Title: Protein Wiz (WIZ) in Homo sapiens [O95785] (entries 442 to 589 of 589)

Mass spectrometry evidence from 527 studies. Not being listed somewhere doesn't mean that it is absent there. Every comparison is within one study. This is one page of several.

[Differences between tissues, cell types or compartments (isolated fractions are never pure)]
sorted cells of the IDH1-mutant astrocytoma-derived line LGG275 after growth factor withdrawal; CD44-negative GLAST-negative oligodendrocyte-like cells vs CD44-positive GLAST-positive astrocyte-like cells: 1.8× higher (n=3)
human neural stem cells; nucleus vs whole cell input: 2.4× higher (n=4)
human neural stem cells; nucleus vs cytosol: 4.4× higher (n=4)
Homo sapiens; RKO cells vs iPSCs: 1.6× higher (n=3)

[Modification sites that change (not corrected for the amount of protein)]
S1006 phosphorylation (O95785): human BL-2 Burkitt lymphoma cells; 30 min anti-IgM stimulation vs unstimulated, both with DMSO solvent: 2× higher (n=2)
S1006 phosphorylation (O95785): human DLD-1 cells; 10% serum (10 min) vs untreated: 1.6× lower (n=4)
S1006 phosphorylation (O95785): human MIA PaCa-2 cells; 10% serum (10 min) vs untreated: 1.7× lower (n=4)
S1010 phosphorylation (O95785): human A549 cells; HBSS starvation (1 h) vs fed DMEM: 1.6× lower (n=6)
S1010 phosphorylation (O95785): human BL-2 Burkitt lymphoma cells; 30 min anti-IgM stimulation vs unstimulated, both with DMSO solvent: 1.7× higher (n=2)
S1012 phosphorylation (O95785): human A549 cells; HBSS starvation (1 h) vs fed DMEM: 1.6× lower (n=6)
S1012 phosphorylation (O95785): human BL-2 Burkitt lymphoma cells; 30 min anti-IgM stimulation vs unstimulated, both with DMSO solvent: 1.6× higher (n=2)
S1012 phosphorylation (O95785): human cardiac myocytes (HCM) in culture; 10% serum (10 min) vs untreated: 1.8× higher (n=4)
S1012 phosphorylation (O95785): human DLD-1 cells; 10% serum (10 min) vs untreated: 1.9× higher (n=4)
S1012 phosphorylation (O95785): human MCF-7 breast cancer cells; FGF4 (1 h) vs untreated: 2.8× higher (n=3)
S1012 phosphorylation (O95785): human MIA PaCa-2 cells; 10% serum (10 min) vs untreated: 1.5× higher (n=4)
S1012 phosphorylation (O95785): human ML-1 cells; 10% serum (10 min) vs untreated: 1.5× higher (n=4)
S1012 phosphorylation (O95785): human pluripotent stem cells differentiating into cerebral organoids; 8 days vs 0 min of differentiation: 1.8× higher (n=4)
S1012 phosphorylation (O95785): human SW-480 colorectal adenocarcinoma cells; LB-100 (4 µM, 12 h) vs untreated: 3.6× lower (n=4)
S1012 and/or S1017 phosphorylation (O95785): human OVCAR5 ovarian cancer cells; cisplatin for 24 h vs untreated, V5 control cells: 1.7× higher (n=4)
S1012 and/or S1017 phosphorylation (O95785): human OVCAR5 ovarian cancer cells; cisplatin for 24 h vs untreated, V5-CT45 cells: 2.6× higher (n=4)
S1012 and/or S1017 phosphorylation (O95785): differentiated human SGBS adipocytes at day 12; 2 µM rosiglitazone vs solvent control: 3× lower (n=4)
S1012 and/or S1017 phosphorylation (O95785): differentiated human SGBS adipocytes at day 12 vs human SGBS preadipocytes; differentiated adipocytes (solvent) vs preadipocytes: 2.7× higher (n=4)
S1017 phosphorylation (O95785): human cardiac myocytes (HCM) in culture; 10% serum (10 min) vs untreated: 1.8× higher (n=4)
S1017 phosphorylation (O95785): human DLD-1 cells; 10% serum (10 min) vs untreated: 1.9× higher (n=4)
S1017 phosphorylation (O95785): human NCI-H358 lung cancer cells; MRTX1257 (24 h) vs DMSO: 1.4× higher (n=4)
S1017 phosphorylation (O95785): human HCT116 cells; Salmonella infection (30 min) vs uninfected: 1.6× lower (n=3)
S1017 phosphorylation (O95785): human Jurkat T cells; activation for 6 h vs unstimulated: 2.9× higher (n=3)
S1017 phosphorylation (O95785): human MIA PaCa-2 pancreatic cancer cells; MRTX1257 (24 h) vs DMSO: 1.6× higher (n=4)
S1017 phosphorylation (O95785): human MIA PaCa-2 cells; 10% serum (10 min) vs untreated: 1.5× higher (n=4)
S1017 phosphorylation (O95785): human ML-1 cells; 10% serum (10 min) vs untreated: 1.5× higher (n=4)
S1017 phosphorylation (O95785): human pancreatic ductal adenocarcinoma cells; copanlisib plus subasumstat (24 h) vs vehicle control (24 h): 1.6× lower (n=3)
S1017 phosphorylation (O95785): human pluripotent stem cells differentiating into cerebral organoids; 8 days vs 0 min of differentiation: 1.9× higher (n=4)
S1017 phosphorylation (O95785): CMAS knockout THP-1 macrophages stimulated with LPS; lipid-tethered Siglec-9 glycopolypeptide vs vehicle, both with LPS for 5 min: 1.5× lower (n=3)
S1106 phosphorylation (O95785): human NCI-H358 lung cancer cells; MRTX1257 (24 h) vs DMSO: 2× lower (n=4)
S1106 phosphorylation (O95785): human PANC-1 pancreatic carcinoma cells; vvDD-IL2 vaccinia virus infection vs mock: 2.2× lower (n=4)
S1106 phosphorylation (O95785): human pancreatic ductal adenocarcinoma cells; copanlisib (24 h) vs vehicle control (24 h): 2.3× lower (n=3)
S1106 phosphorylation (O95785): human pancreatic ductal adenocarcinoma cells; copanlisib plus subasumstat (24 h) vs vehicle control (24 h): 2.1× lower (n=3)
S1127 phosphorylation (O95785): human BT-474 cells; 10% serum (10 min) vs untreated: 2.7× higher (n=4)
S1127 phosphorylation (O95785): human cardiac myocytes (HCM) in culture; 10% serum (10 min) vs untreated: 5.9× higher (n=4)
S1127 phosphorylation (O95785): human DLD-1 cells; 10% serum (10 min) vs untreated: 8.1× higher (n=4)
S1127 phosphorylation (O95785): human HaCaT cells; 10% serum (10 min) vs untreated: 2.5× higher (n=4)
S1127 phosphorylation (O95785): human MIA PaCa-2 cells; 10% serum (10 min) vs untreated: 2.5× higher (n=4)
S1127 phosphorylation (O95785): human ML-1 cells; 10% serum (10 min) vs untreated: 2.4× higher (n=4)
S1127 phosphorylation (O95785): human OVCAR5 ovarian cancer cells; cisplatin for 24 h vs untreated, V5-CT45 cells: 1.7× higher (n=4)
S1127 phosphorylation (O95785): human pancreatic ductal adenocarcinoma cells; copanlisib (24 h) vs vehicle control (24 h): 2.4× lower (n=3)
S1127 phosphorylation (O95785): human pancreatic ductal adenocarcinoma cells; copanlisib plus subasumstat (24 h) vs vehicle control (24 h): 2.6× lower (n=3)
S1127 phosphorylation (O95785): human retinal pigment epithelial cells; okadaic acid vs untreated: 1.4× higher (n=3)
S1127 and/or S1134 phosphorylation (O95785): human U251 glioblastoma cells; 10 µM ALGERNON (72 h) vs untreated: 2.4× higher (n=4)
S1134 phosphorylation (O95785): human 5637 bladder cancer cells; hypoxia and glucose deprivation vs normoxia and glucose-replete: quantified only in 5637 normoxia (n=3)
S1134 phosphorylation (O95785): human A549-ACE2 cells; SARS-CoV-2 infection (24 h) vs mock: 2.1× lower (n=3)
S1134 phosphorylation (O95785): human NCI-H358 lung cancer cells; MRTX1257 (24 h) vs DMSO: 2.5× lower (n=4)
S1134 phosphorylation (O95785): human HCT116 cells; Salmonella infection (30 min) vs uninfected: 4× lower (n=3)
S1134 phosphorylation (O95785): human HCT116 cells; Salmonella infection (2 h) vs uninfected: 2.2× lower (n=3)
S1134 phosphorylation (O95785): human HCT116 cells; Salmonella infection for 2 h vs 30 min: 1.9× higher (n=3)
S1134 phosphorylation (O95785): human OVCAR5 ovarian cancer cells; cisplatin for 24 h vs untreated, V5-CT45 cells: 1.7× higher (n=4)
S1134 phosphorylation (O95785): human PANC-1 pancreatic carcinoma cells; vvDD-IL2 vaccinia virus infection vs mock: 1.7× lower (n=4)
S1134 phosphorylation (O95785): human pancreatic ductal adenocarcinoma cells; copanlisib (24 h) vs vehicle control (24 h): 3.2× lower (n=3)
S1134 phosphorylation (O95785): human pancreatic ductal adenocarcinoma cells; copanlisib plus subasumstat (24 h) vs vehicle control (24 h): 3.3× lower (n=3)
S1134 phosphorylation (O95785): human retinal pigment epithelial cells; USP7 inhibitor (2 h) vs untreated: 1.7× lower (n=3)
S1134 phosphorylation (O95785): human retinal pigment epithelial cells; USP7 inhibitor (4 h) vs untreated: 1.5× lower (n=2)
S1134 phosphorylation (O95785): human RPE-1 retinal pigment epithelial cells; DYRK1A(WT)-SFB overexpression vs parental: 3.6× lower (n=4)
S1134 phosphorylation (O95785): human RPE-1 retinal pigment epithelial cells; kinase-dead DYRK1A(K188R)-SFB vs wild-type DYRK1A-SFB overexpression: 3.1× higher (n=4)
S1134 phosphorylation (O95785): human SW-480 colorectal adenocarcinoma cells; LB-100 (4 µM, 12 h) vs untreated: 1.9× lower (n=4)
S1134 phosphorylation (O95785): human SW837 colorectal cancer cells; MRTX1257 (24 h) vs DMSO: 1.6× lower (n=4)
S1146 phosphorylation (O95785): human A549-ACE2 cells; SARS-CoV-2 infection (24 h) vs mock: 1.7× higher (n=3)
S1146 phosphorylation (O95785): human BT-474 cells; 10% serum (10 min) vs untreated: 3× higher (n=4)
S1146 phosphorylation (O95785): human D425 medulloblastoma cells; bFGF (50 ng/ml, 5 min) vs PBS, both with DMSO pretreatment: 1.4× higher (n=3)
S1146 phosphorylation (O95785): human D425 medulloblastoma cells; bFGF (50 ng/ml, 5 min) vs PBS, both with Prostetin pretreatment: 1.4× higher (n=3)
S1146 phosphorylation (O95785): human DLD-1 cells; 10% serum (10 min) vs untreated: 5.5× higher (n=4)
S1146 phosphorylation (O95785): human HepG2 cells; 10% serum (10 min) vs untreated: 8.8× higher (n=4)
S1146 phosphorylation (O95785): human foreskin fibroblast HFF-1 cells; monkeypox virus infection (24 h) vs mock: 1.6× higher (n=5)
S1146 phosphorylation (O95785): human MCF-7 breast cancer cells; FGF4 (1 h) vs untreated: 3.3× higher (n=3)
S1146 phosphorylation (O95785): human ML-1 cells; 10% serum (10 min) vs untreated: 8.3× higher (n=4)
S1146 phosphorylation (O95785): human RPE-1 retinal pigment epithelial cells; kinase-dead DYRK1A(K188R)-SFB vs wild-type DYRK1A-SFB overexpression: 1.5× higher (n=4)
S1146 phosphorylation (O95785): human skin-derived mast cells cultured from skin; SCF (8 min) vs untreated: 9.7× higher (n=3)
S1146 phosphorylation (O95785): human skin-derived mast cells cultured from skin; SCF (30 min) vs untreated: 8.6× higher (n=3)
S1146 phosphorylation (O95785): human skin-derived mast cells cultured from foreskin tissue; SCF (8 min) vs untreated: 9.7× higher (n=3)
S1146 phosphorylation (O95785): human skin-derived mast cells cultured from foreskin tissue; SCF (30 min) vs untreated: 8.6× higher (n=3)
S1146 phosphorylation (O95785): human SW-480 colorectal adenocarcinoma cells; LB-100 (4 µM, 12 h) vs untreated: 2.7× lower (n=4)
S1151 phosphorylation (O95785): human A549-ACE2 cells; SARS-CoV-2 infection (24 h) vs mock: 2.5× higher (n=3)
S1151 phosphorylation (O95785): human BL-2 Burkitt lymphoma cells; 30 min anti-IgM stimulation vs unstimulated, both with DMSO solvent: 1.7× higher (n=2)
S1151 phosphorylation (O95785): human BT-474 cells; 10% serum (10 min) vs untreated: 2× higher (n=4)
S1151 phosphorylation (O95785): human DLD-1 cells; 10% serum (10 min) vs untreated: 7.6× higher (n=4)
S1155 phosphorylation (O95785): human A549 cells; HBSS starvation (1 h) vs fed DMEM: 1.7× lower (n=6)
S1155 phosphorylation (O95785): human HCT116 cells; Salmonella infection for 2 h vs 30 min: 1.6× lower (n=3)
S1309 phosphorylation (O95785): human BT-474 cells; 10% serum (10 min) vs untreated: 5.7× higher (n=4)
S1309 phosphorylation (O95785): human cardiac myocytes (HCM) in culture; 10% serum (10 min) vs untreated: 8.9× higher (n=4)
S1309 phosphorylation (O95785): human DLD-1 cells; 10% serum (10 min) vs untreated: 12× higher (n=4)
S1309 phosphorylation (O95785): human HaCaT cells; 10% serum (10 min) vs untreated: 2.9× higher (n=4)
S1309 phosphorylation (O95785): human MIA PaCa-2 cells; 10% serum (10 min) vs untreated: 12× higher (n=4)
S1314 phosphorylation (O95785): human BT-474 cells; 10% serum (10 min) vs untreated: 4.6× higher (n=4)
S1314 phosphorylation (O95785): human DLD-1 cells; 10% serum (10 min) vs untreated: 16× higher (n=4)
S1475 phosphorylation (O95785): human BT-474 cells; 10% serum (10 min) vs untreated: 5× higher (n=4)
S1480 phosphorylation (O95785): human A549 cells; HBSS starvation (1 h) vs fed DMEM: 2.3× lower (n=6)
S1480 phosphorylation (O95785): human BT-474 cells; 10% serum (10 min) vs untreated: 1.7× higher (n=4)
S1480 phosphorylation (O95785): human cardiac myocytes (HCM) in culture; 10% serum (10 min) vs untreated: 7.4× higher (n=4)
S1480 phosphorylation (O95785): human HaCaT cells; 10% serum (10 min) vs untreated: 2.4× higher (n=4)
S1480 phosphorylation (O95785): human MIA PaCa-2 pancreatic cancer cells; MRTX1257 (24 h) vs DMSO: 1.4× lower (n=4)
S1480 phosphorylation (O95785): human retinal pigment epithelial cells; okadaic acid vs untreated: 2.5× higher (n=3)
S1480 phosphorylation (O95785): human SW-480 colorectal adenocarcinoma cells; LB-100 (4 µM, 12 h) vs untreated: 5.1× higher (n=4)
S1517 phosphorylation (O95785): human cardiac myocytes (HCM) in culture; 10% serum (10 min) vs untreated: 6.8× lower (n=4)
S983 phosphorylation (O95785): human 5637 bladder cancer cells; hypoxia and glucose deprivation vs normoxia and glucose-replete: 4.2× lower (n=3)
S983 phosphorylation (O95785): human BL-2 Burkitt lymphoma cells; 30 min anti-IgM stimulation vs unstimulated, both with DMSO solvent: 1.5× higher (n=2)
S983 phosphorylation (O95785): human BT-474 cells; 10% serum (10 min) vs untreated: 1.6× higher (n=4)
S983 phosphorylation (O95785): human cardiac myocytes (HCM) in culture; 10% serum (10 min) vs untreated: 2× higher (n=4)
S983 phosphorylation (O95785): human D425 medulloblastoma cells; bFGF (50 ng/ml, 5 min) vs PBS, both with DMSO pretreatment: 1.4× higher (n=3)
S983 phosphorylation (O95785): human D425 medulloblastoma cells; bFGF (50 ng/ml, 5 min) vs PBS, both with Prostetin pretreatment: 1.5× higher (n=3)
S983 phosphorylation (O95785): human DLD-1 cells; 10% serum (10 min) vs untreated: 2.3× higher (n=4)
S983 phosphorylation (O95785): human NCI-H358 lung cancer cells; MRTX1257 (24 h) vs DMSO: 2× lower (n=4)
S983 phosphorylation (O95785): human HaCaT cells; 10% serum (10 min) vs untreated: 2.6× higher (n=4)
S983 phosphorylation (O95785): human HepG2 cells; 10% serum (10 min) vs untreated: 3.2× higher (n=4)
S983 phosphorylation (O95785): human MCF-7 breast cancer cells; FGF4 (1 h) vs untreated: 3.6× higher (n=3)
S983 phosphorylation (O95785): human MIA PaCa-2 pancreatic cancer cells; MRTX1257 (24 h) vs DMSO: 1.5× lower (n=4)
S983 phosphorylation (O95785): human ML-1 cells; 10% serum (10 min) vs untreated: 4.3× higher (n=4)
S983 phosphorylation (O95785): human RPE-1 retinal pigment epithelial cells; DYRK1A(WT)-SFB overexpression vs parental: 1.8× lower (n=4)
S983 phosphorylation (O95785): human RPE-1 retinal pigment epithelial cells; kinase-dead DYRK1A(K188R)-SFB vs wild-type DYRK1A-SFB overexpression: 1.8× higher (n=4)
S983 phosphorylation (O95785): human skin-derived mast cells cultured from skin; SCF (8 min) vs untreated: quantified only in SCF 8 min (n=3)
S983 phosphorylation (O95785): human skin-derived mast cells cultured from skin; SCF (30 min) vs untreated: quantified only in SCF 30 min (n=3)
S983 phosphorylation (O95785): human skin-derived mast cells cultured from foreskin tissue; SCF (8 min) vs untreated: quantified only in SCF 8 min (n=3)
S983 phosphorylation (O95785): human skin-derived mast cells cultured from foreskin tissue; SCF (30 min) vs untreated: quantified only in SCF 30 min (n=3)
S983 phosphorylation (O95785): human SW837 colorectal cancer cells; MRTX1257 (24 h) vs DMSO: 1.5× lower (n=4)
S996 phosphorylation (O95785): human 5637 bladder cancer cells; hypoxia and glucose deprivation vs normoxia and glucose-replete: 3.6× lower (n=3)
S996 phosphorylation (O95785): human A549 cells; HBSS starvation (1 h) vs fed DMEM: 1.6× lower (n=6)
S996 phosphorylation (O95785): human cardiac myocytes (HCM) in culture; 10% serum (10 min) vs untreated: 2× higher (n=4)
S996 phosphorylation (O95785): human coronary artery endothelial cells in culture; VEGFA (15 min) vs untreated: 4× higher (n=4)
S996 phosphorylation (O95785): human NCI-H358 lung cancer cells; MRTX1257 (24 h) vs DMSO: 2.3× lower (n=4)
S996 phosphorylation (O95785): human NCI-H358 lung cancer cells; MRTX1257 (72 h) vs DMSO: 1.7× higher (n=4)
S996 phosphorylation (O95785): human Jurkat T cells; activation for 6 h vs unstimulated: 2.9× higher (n=3)
S996 phosphorylation (O95785): human MIA PaCa-2 pancreatic cancer cells; MRTX1257 (24 h) vs DMSO: 2.1× lower (n=4)
S996 phosphorylation (O95785): human PANC-1 pancreatic carcinoma cells; vvDD-IL2 vaccinia virus infection vs mock: 1.6× lower (n=4)
S996 phosphorylation (O95785): human pancreatic ductal adenocarcinoma cells; copanlisib plus subasumstat (24 h) vs vehicle control (24 h): 2.3× lower (n=3)
S996 phosphorylation (O95785): human RPE1 epithelial cells; DYRK1B-SFB overexpression (doxycycline, 36 h) vs DYRK1B control line: 1.8× lower (n=2)
S996 phosphorylation (O95785): human SW837 colorectal cancer cells; MRTX1257 (24 h) vs DMSO: 1.4× lower (n=4)
S996 phosphorylation (O95785): CMAS knockout THP-1 macrophages stimulated with LPS; lipid-tethered Siglec-9 glycopolypeptide vs vehicle, both with LPS for 5 min: 1.3× higher (n=3)
T1153 phosphorylation (O95785): human BT-474 cells; 10% serum (10 min) vs untreated: 100× higher (n=4)
T1153 phosphorylation (O95785): human cardiac myocytes (HCM) in culture; 10% serum (10 min) vs untreated: 210× higher (n=4)
T1153 phosphorylation (O95785): human DLD-1 cells; 10% serum (10 min) vs untreated: 5.4× higher (n=4)
T1213 phosphorylation (O95785): human BT-474 cells; 10% serum (10 min) vs untreated: 2.1× higher (n=4)
T1213 phosphorylation (O95785): human DLD-1 cells; 10% serum (10 min) vs untreated: 6.4× higher (n=4)
T1337 phosphorylation (O95785): human A549 cells; HBSS starvation (1 h) vs fed DMEM: 2× lower (n=6)
T1337 phosphorylation (O95785): human BL-2 Burkitt lymphoma cells; 30 min anti-IgM stimulation vs unstimulated, both with DMSO solvent: 2.5× lower (n=2)
T1337 phosphorylation (O95785): human ML-1 cells; 10% serum (10 min) vs untreated: 1.5× higher (n=4)
T1337 phosphorylation (O95785): human PANC-1 pancreatic carcinoma cells; vvDD-IL2 vaccinia virus infection vs mock: 1.8× lower (n=4)
T1337 phosphorylation (O95785): human RPE1 epithelial cells; DYRK1B-SFB overexpression (doxycycline, 36 h) vs DYRK1B control line: 1.4× higher (n=2)
T1337 phosphorylation (O95785): human pluripotent stem cells differentiating into cerebral organoids; 8 days vs 0 min of differentiation: 1.4× higher (n=4)
T989 phosphorylation (O95785): human NCI-H358 lung cancer cells; MRTX1257 (72 h) vs DMSO: 1.3× higher (n=4)
T989 phosphorylation (O95785): human OVCAR5 ovarian cancer cells; cisplatin for 24 h vs untreated, V5-CT45 cells: 2.7× higher (n=4)
T998 phosphorylation (O95785): human BT-474 cells; 10% serum (10 min) vs untreated: 870× lower (n=4)